# Homo sapiens RPE-retinal G protein-coupled receptor (RGR)

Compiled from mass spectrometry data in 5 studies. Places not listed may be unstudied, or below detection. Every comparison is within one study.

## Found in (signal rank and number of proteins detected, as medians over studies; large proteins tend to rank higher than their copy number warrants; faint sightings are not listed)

- retina | rank 730 of 4100 (2 studies, 620 to 840)
- iPSC-derived retinal pigment epithelium | rank 5200 of 7600 (1 study)

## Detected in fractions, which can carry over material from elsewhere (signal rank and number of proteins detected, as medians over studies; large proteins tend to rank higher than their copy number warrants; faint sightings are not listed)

- retinal pigment epithelium, mitochondria-enriched fraction | rank 22 of 4100 (1 study)
- retina, RIPA buffer extract | rank 200 of 4600 (1 study)
- retina, lysis buffer extract | rank 1200 of 4400 (1 study)